**GAPA, Glyceraldehyde-3-phosphate dehydrogenase A, chloroplastic in Zea mays**

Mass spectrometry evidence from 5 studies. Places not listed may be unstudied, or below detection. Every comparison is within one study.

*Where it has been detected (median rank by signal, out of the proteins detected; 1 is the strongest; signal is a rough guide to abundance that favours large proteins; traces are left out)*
* leaf | #34 of 1400 (2 studies, 11 to 58)
* leaf (Zea mays with Bipolaris maydis) | #57 of 680 (1 study)
* root | #3500 of 5200 (1 study)

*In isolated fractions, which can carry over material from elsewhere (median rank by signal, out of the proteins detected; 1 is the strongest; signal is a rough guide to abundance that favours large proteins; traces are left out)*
* leaf, depleted of abundant proteins | #12 of 2100 (1 study)

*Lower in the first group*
* drought (10 days) vs well-watered, in inbred B73 [RuBisCO-depleted leaf extracts of maize inbred B73]: 2.3-fold (n=3)
* PEG osmotic stress vs control in tolerant line [leaves of popcorn maize seedlings of the osmotic-tolerant inbred line 1824-2]: 3.7-fold (n=3)
* PEG osmotic stress vs control in sensitive line [leaves of popcorn maize seedlings of the osmotic-sensitive inbred line 1877-3]: 10-fold (n=3)